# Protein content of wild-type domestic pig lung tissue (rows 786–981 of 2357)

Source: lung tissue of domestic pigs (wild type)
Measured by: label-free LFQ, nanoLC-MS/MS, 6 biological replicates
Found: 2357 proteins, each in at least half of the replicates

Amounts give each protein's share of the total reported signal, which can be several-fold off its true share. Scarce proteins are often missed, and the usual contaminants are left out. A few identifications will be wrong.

| gene | protein id | protein | abundance (%) | seen in |
| --- | --- | --- | --- | --- |
| IMMT | XP_020942946.1 | MICOS complex subunit MIC60 isoform X7 | 0.012 | 6/6 |
| RRBP1 | XP_020933696.1 | ribosome-binding protein 1 isoform X2 | 0.012 | 6/6 |
| GPRC5A | XP_020947985.1 | retinoic acid-induced protein 3 isoform X2 | 0.012 | 6/6 |
| CPNE3 | XP_020944818.1 | copine-3 isoform X4 | 0.012 | 6/6 |
| UBE2L3 | NP_001172062.1 | ubiquitin-conjugating enzyme E2 L3 | 0.012 | 6/6 |
| GNPDA1 | NP_001231022.1 | glucosamine-6-phosphate isomerase 1 | 0.012 | 6/6 |
| RPS16 | Q29201 | Small ribosomal subunit protein uS9 | 0.012 | 6/6 |
| MAOB | Q6PLK3 | Amine oxidase [flavin-containing] B | 0.012 | 6/6 |
| TNS3 | XP_020935019.1 | tensin-3 isoform X1 | 0.012 | 6/6 |
| TTLL12 | XP_020948755.1 | tubulin--tyrosine ligase-like protein 12 | 0.012 | 6/6 |
| KANK3 | XP_003123210.1 | KN motif and ankyrin repeat domain-containing protein 3 isoform X1 | 0.012 | 6/6 |
| APEX1 | XP_020953698.1 | DNA-(apurinic or apyrimidinic site) lyase isoform X1 | 0.012 | 6/6 |
| AKR7A2 | NP_001230751.1 | aflatoxin B1 aldehyde reductase member 2 | 0.012 | 6/6 |
| MTPN | XP_020934146.1 | myotrophin isoform X1 | 0.012 | 6/6 |
| PPP1R12A | XP_020948470.1 | protein phosphatase 1 regulatory subunit 12A | 0.012 | 6/6 |
| UBE2I | XP_020941364.1 | SUMO-conjugating enzyme UBC9 isoform X2 | 0.012 | 6/6 |
| NANS | NP_001172068.1 | sialic acid synthase | 0.012 | 6/6 |
| LRRFIP1 | XP_005672377.1 | leucine-rich repeat flightless-interacting protein 1 isoform X34 | 0.012 | 6/6 |
| RPS3A | NP_001131091.1 | 40S ribosomal protein S3a | 0.012 | 6/6 |
| COPS4 | A7Y521 | COP9 signalosome complex subunit 4 | 0.012 | 6/6 |
| KTN1 | XP_020941349.1 | kinectin isoform X6 | 0.012 | 6/6 |
| TARDBP | XP_020950991.1 | TAR DNA-binding protein 43 | 0.012 | 6/6 |
| MYOF | XP_020929515.1 | myoferlin isoform X5 | 0.012 | 6/6 |
| ATP5F1D | XP_003123039.1 | ATP synthase subunit delta, mitochondrial | 0.012 | 6/6 |
| NIPSNAP2 | XP_020942022.1 | protein NipSnap homolog 2 | 0.012 | 6/6 |
| SEPTIN10 | XP_020942748.1 | septin-10 isoform X1 | 0.012 | 6/6 |
| EIF3F | XP_020917931.1 | eukaryotic translation initiation factor 3 subunit F | 0.012 | 6/6 |
| PSMD13 | XP_003124275.1 | 26S proteasome non-ATPase regulatory subunit 13 | 0.012 | 6/6 |
| RPS14 | XP_020940687.1 | 40S ribosomal protein S14 | 0.012 | 6/6 |
| FDPS | XP_005663367.1 | farnesyl pyrophosphate synthase isoform X4 | 0.012 | 6/6 |
| EIF6 | XP_020932933.1 | eukaryotic translation initiation factor 6 isoform X1 | 0.012 | 6/6 |
| PRTN3 | XP_013850254.1 | myeloblastin | 0.012 | 6/6 |
| EPS8L2 | XP_020938218.1 | epidermal growth factor receptor kinase substrate 8-like protein 2 isoform X3 | 0.012 | 6/6 |
| PEA15 | XP_001928995.1 | astrocytic phosphoprotein PEA-15 | 0.012 | 6/6 |
| HDGFL3 | XP_020954540.1 | hepatoma-derived growth factor-related protein 3 isoform X1 | 0.012 | 6/6 |
| DAZAP1 | XP_005661445.1 | DAZ-associated protein 1 isoform X2 | 0.012 | 6/6 |
| CD47 | Q9GKE8 | Leukocyte surface antigen CD47 | 0.012 | 6/6 |
| G3BP1 | XP_020932208.1 | ras GTPase-activating protein-binding protein 1 isoform X1 | 0.012 | 6/6 |
| RHOG | XP_020957600.1 | rho-related GTP-binding protein RhoG isoform X1 | 0.012 | 5/6 |
| ACOT9 | XP_005673555.2 | acyl-coenzyme A thioesterase 9, mitochondrial isoform X3 | 0.012 | 6/6 |
| VAMP3 | XP_020950929.1 | vesicle-associated membrane protein 3 | 0.012 | 6/6 |
| NME1 | XP_005668988.1 | nucleoside diphosphate kinase A isoform X1 | 0.012 | 6/6 |
| RAB2A | XP_001926739.2 | ras-related protein Rab-2A | 0.012 | 6/6 |
| PSMD14 | XP_013839642.1 | 26S proteasome non-ATPase regulatory subunit 14 | 0.012 | 6/6 |
| THOP1 | P47788 | Thimet oligopeptidase | 0.011 | 6/6 |
| TXNDC17 | XP_003131925.1 | thioredoxin domain-containing protein 17 | 0.011 | 6/6 |
| USP14 | XP_020951820.1 | ubiquitin carboxyl-terminal hydrolase 14 isoform X2 | 0.011 | 6/6 |
| TRA2B | XP_020924292.1 | transformer-2 protein homolog beta isoform X2 | 0.011 | 6/6 |
| ACP1 | P81693 | Low molecular weight phosphotyrosine protein phosphatase | 0.011 | 6/6 |
| RBM39 | XP_003360013.1 | RNA-binding protein 39 isoform X4 | 0.011 | 6/6 |
| ACSF2 | XP_003131621.3 | acyl-CoA synthetase family member 2, mitochondrial isoform X1 | 0.011 | 6/6 |
| ATP5PB | XP_003355292.1 | ATP synthase F(0) complex subunit B1, mitochondrial | 0.011 | 6/6 |
| OXCT1 | Q29551 | Succinyl-CoA:3-ketoacid coenzyme A transferase 1, mitochondrial | 0.011 | 6/6 |
| SNRPD3 | XP_013838560.1 | small nuclear ribonucleoprotein Sm D3 isoform X1 | 0.011 | 6/6 |
| NASP | XP_020952399.1 | nuclear autoantigenic sperm protein isoform X1 | 0.011 | 6/6 |
| RETN | NP_998948.1 | resistin precursor | 0.011 | 6/6 |
| SH3GL1 | XP_003123114.1 | endophilin-A2 isoform X2 | 0.011 | 6/6 |
| ALDH3A2 | XP_020923604.1 | fatty aldehyde dehydrogenase isoform X1 | 0.011 | 6/6 |
| SLC25A24 | NP_001186292.1 | calcium-binding mitochondrial carrier protein SCaMC-1 | 0.011 | 6/6 |
| UGGT1 | XP_020931601.1 | UDP-glucose:glycoprotein glucosyltransferase 1 isoform X2 | 0.011 | 6/6 |
| EIF4G1 | XP_020924272.1 | eukaryotic translation initiation factor 4 gamma 1 isoform X17 | 0.011 | 6/6 |
| COL4A2 | XP_020921568.1 | collagen alpha-2(IV) chain | 0.011 | 6/6 |
| EFEMP1 | XP_013851600.1 | EGF-containing fibulin-like extracellular matrix protein 1 isoform X1 | 0.011 | 6/6 |
| SMARCC2 | XP_020948512.1 | SWI/SNF complex subunit SMARCC2 isoform X11 | 0.011 | 6/6 |
| GALK1 | XP_003131241.1 | galactokinase | 0.011 | 6/6 |
| TJP2 | XP_020926625.1 | tight junction protein ZO-2 isoform X6 | 0.011 | 6/6 |
| TUBB6 | XP_020951690.1 | tubulin beta-6 chain | 0.011 | 6/6 |
| TUBB2B | NP_001230363.1 | tubulin beta-2B chain | 0.011 | 6/6 |
| STAT1 | Q764M5 | Signal transducer and activator of transcription 1 | 0.011 | 6/6 |
| RPL22 | P67985 | Large ribosomal subunit protein eL22 | 0.011 | 6/6 |
| TMLHE | XP_005674079.1 | trimethyllysine dioxygenase, mitochondrial isoform X2 | 0.011 | 6/6 |
| PCYOX1 | XP_003354827.1 | prenylcysteine oxidase 1 | 0.011 | 6/6 |
| PSME2 | Q863Z0 | Proteasome activator complex subunit 2 | 0.011 | 6/6 |
| HSD17B2 | NP_001161121.1 | estradiol 17-beta-dehydrogenase 2 | 0.011 | 6/6 |
| TMEM43 | XP_020925039.1 | transmembrane protein 43 | 0.011 | 6/6 |
| CRYM | XP_003124605.2 | ketimine reductase mu-crystallin isoform X1 | 0.011 | 6/6 |
| P4HA1 | NP_001090904.1 | prolyl 4-hydroxylase subunit alpha-1 precursor | 0.011 | 6/6 |
| RBM8A | XP_005663582.1 | RNA-binding protein 8A isoform X2 | 0.011 | 6/6 |
| ARHGAP1 | XP_020940899.1 | rho GTPase-activating protein 1 isoform X2 | 0.011 | 6/6 |
| IMPA1 | O77591 | Inositol monophosphatase 1 | 0.011 | 6/6 |
| DDT | NP_001230486.1 | D-dopachrome decarboxylase | 0.011 | 6/6 |
| SFTPD | Q9N1X4 | Pulmonary surfactant-associated protein D | 0.011 | 6/6 |
| SUCLG1 | O19069 | Succinate--CoA ligase [ADP/GDP-forming] subunit alpha, mitochondrial | 0.011 | 6/6 |
| SCARB2 | NP_001231084.1 | lysosome membrane protein 2 precursor | 0.011 | 6/6 |
| PSMD4 | NP_001038000.1 | 26S proteasome non-ATPase regulatory subunit 4 | 0.011 | 6/6 |
| NIBAN1 | NP_001230148.1 | protein Niban 1 | 0.011 | 6/6 |
| GNAS | XP_020932809.1 | guanine nucleotide-binding protein G(s) subunit alpha isoform X1 | 0.011 | 6/6 |
| USP7 | XP_020941234.1 | ubiquitin carboxyl-terminal hydrolase 7 isoform X1 | 0.011 | 6/6 |
| HCFC1 | XP_003135533.2 | host cell factor 1 | 0.011 | 6/6 |
| ARPC1A | XP_005661912.1 | actin-related protein 2/3 complex subunit 1A isoform X1 | 0.011 | 6/6 |
| TWF2 | XP_013837221.1 | twinfilin-2 | 0.011 | 6/6 |
| PPID | NP_001231315.1 | peptidyl-prolyl cis-trans isomerase D | 0.011 | 6/6 |
| ARRB1 | XP_020918175.1 | beta-arrestin-1 isoform X8 | 0.011 | 6/6 |
| CLTB | XP_020940092.1 | clathrin light chain B isoform X4 | 0.011 | 6/6 |
| ACIN1 | XP_013833673.1 | apoptotic chromatin condensation inducer in the nucleus isoform X6 | 0.011 | 6/6 |
| DDX6 | XP_013834908.1 | probable ATP-dependent RNA helicase DDX6 isoform X1 | 0.011 | 6/6 |
| API5 | XP_005661041.1 | apoptosis inhibitor 5 isoform X2 | 0.011 | 6/6 |
| AK3 | XP_001924714.2 | GTP:AMP phosphotransferase AK3, mitochondrial isoform X1 | 0.011 | 6/6 |
| KARS1 | XP_003126904.2 | lysine--tRNA ligase isoform X2 | 0.011 | 6/6 |
| TST | XP_005663867.1 | thiosulfate sulfurtransferase isoform X2 | 0.011 | 6/6 |
| NUDT21 | NP_001231176.1 | cleavage and polyadenylation specificity factor subunit 5 | 0.011 | 6/6 |
| RALY | XP_003134451.1 | RNA-binding protein Raly isoform X7 | 0.011 | 6/6 |
| CAPG | XP_020942956.1 | macrophage-capping protein | 0.011 | 6/6 |
| AP2A1 | XP_020950419.1 | AP-2 complex subunit alpha-1 isoform X2 | 0.01 | 6/6 |
| BPHL | NP_001230414.1 | valacyclovir hydrolase precursor | 0.01 | 6/6 |
| SLA-2 | XP_020953531.1 | MHC class I antigen 2 isoform X1 | 0.01 | 6/6 |
| DPT | XP_003125697.1 | dermatopontin | 0.01 | 6/6 |
| APMAP | XP_001927122.3 | adipocyte plasma membrane-associated protein | 0.01 | 6/6 |
| RARS1 | NP_001231189.1 | arginine--tRNA ligase, cytoplasmic | 0.01 | 6/6 |
| RBM4 | XP_020932475.1 | RNA-binding protein 4 isoform X1 | 0.01 | 6/6 |
| HNRNPUL1 | XP_020950075.1 | heterogeneous nuclear ribonucleoprotein U-like protein 1 | 0.01 | 6/6 |
| CD109 | XP_001927580.3 | CD109 antigen isoform X1 | 0.01 | 6/6 |
| CLEC3B | XP_005669508.1 | tetranectin | 0.01 | 6/6 |
| DIAPH1 | NP_001245364.1 | protein diaphanous homolog 1 | 0.01 | 6/6 |
| TES | Q2QLE3 | Testin | 0.01 | 6/6 |
| DDX19A | XP_003126917.1 | ATP-dependent RNA helicase DDX19A | 0.01 | 6/6 |
| PPA1 | XP_001925115.3 | inorganic pyrophosphatase | 0.01 | 6/6 |
| GSS | NP_001231554.1 | glutathione synthetase | 0.01 | 6/6 |
| ATIC | NP_001124208.1 | bifunctional purine biosynthesis protein ATIC | 0.01 | 6/6 |
| PLG | P06867 | Plasminogen | 0.01 | 6/6 |
| KHDRBS1 | NP_001230525.1 | KH domain-containing, RNA-binding, signal transduction-associated protein 1 | 0.01 | 6/6 |
| PDLIM5 | XP_020957412.1 | PDZ and LIM domain protein 5 isoform X7 | 0.01 | 6/6 |
| C7 | Q9TUQ3 | Complement component C7 | 0.01 | 6/6 |
| RPS17 | Q6QAP7 | Small ribosomal subunit protein eS17 | 0.01 | 6/6 |
| RTRAF | NP_001230423.1 | RNA transcription, translation and transport factor protein | 0.01 | 6/6 |
| DAG1 | XP_020924419.1 | dystroglycan | 0.01 | 6/6 |
| XPNPEP1 | XP_005671503.1 | xaa-Pro aminopeptidase 1 isoform X3 | 0.01 | 6/6 |
| SPTB | XP_020955035.1 | spectrin beta chain, erythrocytic | 0.01 | 6/6 |
| RALB | XP_020930416.1 | ras-related protein Ral-B | 0.01 | 6/6 |
| ICAM1 | NP_998981.1 | intercellular adhesion molecule 1 precursor | 0.01 | 6/6 |
| DYNLL2 | XP_020922930.1 | dynein light chain 2, cytoplasmic | 0.01 | 6/6 |
| RAB5A | Q06AU6 | Ras-related protein Rab-5A | 0.01 | 6/6 |
| APRT | XP_003355772.1 | adenine phosphoribosyltransferase isoform X4 | 0.01 | 6/6 |
| SORBS2 | XP_020931228.1 | sorbin and SH3 domain-containing protein 2 isoform X6 | 0.01 | 6/6 |
| SUPT16H | XP_001929215.3 | FACT complex subunit SPT16 isoform X2 | 0.0099 | 6/6 |
| ESAM | XP_005667518.1 | endothelial cell-selective adhesion molecule | 0.0099 | 6/6 |
| LOC100511376 | XP_013851337.1 | E3 SUMO-protein ligase RanBP2 isoform X5 | 0.0099 | 6/6 |
| CRKL | XP_003133042.1 | crk-like protein | 0.0099 | 6/6 |
| QARS1 | XP_020926311.1 | glutamine--tRNA ligase | 0.0098 | 6/6 |
| PRPS2 | NP_001230730.1 | ribose-phosphate pyrophosphokinase 2 | 0.0098 | 6/6 |
| PDXK | O46560 | Pyridoxal kinase | 0.0098 | 6/6 |
| MAMDC4 | XP_020936881.1 | 14 kDa phosphohistidine phosphatase isoform X8 | 0.0098 | 6/6 |
| CYFIP1 | XP_020931266.1 | cytoplasmic FMR1-interacting protein 1 | 0.0097 | 6/6 |
| CALCRL | Q8WN93 | Calcitonin gene-related peptide type 1 receptor | 0.0097 | 6/6 |
| PGLYRP1 | NP_001001260.1 | peptidoglycan recognition protein 1 precursor | 0.0097 | 6/6 |
| SORBS3 | XP_020928659.1 | vinexin | 0.0097 | 6/6 |
| PSMB3 | NP_001138374.1 | proteasome subunit beta type-3 | 0.0097 | 6/6 |
| DDX5 | XP_020922420.1 | probable ATP-dependent RNA helicase DDX5 isoform X2 | 0.0097 | 6/6 |
| RPS19 | XP_003127229.3 | 40S ribosomal protein S19 isoform X2 | 0.0097 | 6/6 |
| HYI | XP_013844371.2 | putative hydroxypyruvate isomerase isoform X2 | 0.0095 | 6/6 |
| UPF1 | XP_020939130.1 | regulator of nonsense transcripts 1 isoform X4 | 0.0095 | 6/6 |
| MPRIP | XP_020923698.1 | myosin phosphatase Rho-interacting protein isoform X7 | 0.0095 | 6/6 |
| ACAT2 | XP_001928380.1 | acetyl-CoA acetyltransferase, cytosolic | 0.0095 | 6/6 |
| ANK1 | XP_020933972.1 | ankyrin-1 | 0.0095 | 6/6 |
| LANCL1 | XP_020932070.1 | lanC-like protein 1 isoform X2 | 0.0095 | 6/6 |
| SF3A3 | XP_003127843.1 | splicing factor 3A subunit 3 | 0.0095 | 6/6 |
| GTF2I | XP_020942003.1 | general transcription factor II-I isoform X6 | 0.0095 | 6/6 |
| CIRBP | XP_020935051.1 | cold-inducible RNA-binding protein isoform X2 | 0.0095 | 6/6 |
| MT-CO2 | P50667 | Cytochrome c oxidase subunit 2 | 0.0094 | 6/6 |
| PAICS | XP_020957034.1 | multifunctional protein ADE2 | 0.0094 | 6/6 |
| ITGA3 | XP_020922804.1 | integrin alpha-3 | 0.0094 | 6/6 |
| LOC100520329 | XP_020922632.1 | membrane primary amine oxidase | 0.0094 | 6/6 |
| ATP2B4 | XP_020918855.1 | plasma membrane calcium-transporting ATPase 4 isoform X2 | 0.0094 | 6/6 |
| YAP1 | XP_020918365.1 | transcriptional coactivator YAP1 | 0.0094 | 6/6 |
| SNRPD2 | NP_001230582.1 | small nuclear ribonucleoprotein Sm D2 | 0.0094 | 6/6 |
| COL5A2 | XP_020930354.1 | collagen alpha-2(V) chain isoform X1 | 0.0094 | 6/6 |
| DYNLRB1 | NP_001177109.1 | dynein light chain roadblock-type 1 | 0.0094 | 6/6 |
| GFPT1 | XP_005662547.2 | glutamine--fructose-6-phosphate aminotransferase [isomerizing] 1 isoform X1 | 0.0093 | 6/6 |
| MYO1B | XP_020931625.1 | unconventional myosin-Ib isoform X6 | 0.0093 | 6/6 |
| TPP1 | XP_013844908.1 | tripeptidyl-peptidase 1 isoform X2 | 0.0093 | 6/6 |
| ESYT1 | XP_003126310.2 | extended synaptotagmin-1 | 0.0093 | 6/6 |
| TMED7 | NP_001189469.1 | transmembrane emp24 domain-containing protein 7 precursor | 0.0093 | 6/6 |
| ATP6V1B2 | XP_003483427.1 | V-type proton ATPase subunit B, brain isoform | 0.0093 | 6/6 |
| SDHB | Q007T0 | Succinate dehydrogenase [ubiquinone] iron-sulfur subunit, mitochondrial | 0.0093 | 6/6 |
| IST1 | XP_020949513.1 | IST1 homolog isoform X1 | 0.0092 | 6/6 |
| LOC100156470 | XP_003483504.1 | SEC14-like protein 3 isoform X1 | 0.0092 | 6/6 |
| CLINT1 | XP_020932553.1 | clathrin interactor 1 isoform X2 | 0.0092 | 6/6 |
| PSMB6 | NP_001138398.2 | proteasome subunit beta type-6 | 0.0092 | 6/6 |
| ERLIN2 | XP_020930230.1 | erlin-2 isoform X2 | 0.0092 | 6/6 |
| CRYAB | Q7M2W6 | Alpha-crystallin B chain | 0.0092 | 6/6 |
| HARS1 | XP_003124081.1 | histidine--tRNA ligase, cytoplasmic isoform X2 | 0.0092 | 6/6 |
| UBQLN1 | XP_020920317.1 | ubiquilin-1 isoform X1 | 0.0091 | 6/6 |
| HSPA12B | XP_020933039.1 | heat shock 70 kDa protein 12B isoform X2 | 0.0091 | 6/6 |
| RCN3 | XP_013854105.1 | reticulocalbin-3 | 0.0091 | 6/6 |
| THBD | NP_001124204.1 | thrombomodulin precursor | 0.0091 | 6/6 |
| TSNAX | NP_001230536.1 | translin-associated protein X | 0.0091 | 6/6 |
| KYAT3 | XP_020945990.1 | kynurenine--oxoglutarate transaminase 3 isoform X4 | 0.0091 | 6/6 |
| SEPHS1 | XP_020920520.1 | selenide, water dikinase 1 | 0.0091 | 6/6 |
| NHLRC2 | NP_001230490.1 | NHL repeat-containing protein 2 | 0.009 | 6/6 |
| LOC100520680 | XP_013834226.1 | platelet factor 4 | 0.009 | 6/6 |
| GMFG | XP_003133258.2 | glia maturation factor gamma isoform X1 | 0.009 | 6/6 |
| PSMA2 | XP_003360255.2 | proteasome subunit alpha type-2 | 0.009 | 6/6 |
| JPT2 | NP_001041535.1 | jupiter microtubule associated homolog 2 | 0.009 | 6/6 |
| GBE1 | XP_020926442.1 | 1,4-alpha-glucan-branching enzyme | 0.0089 | 6/6 |
| WARS1 | XP_013844693.1 | tryptophan--tRNA ligase, cytoplasmic | 0.0089 | 6/6 |
| LOC100513346 | XP_005662233.1 | coronin-7 isoform X2 | 0.0089 | 6/6 |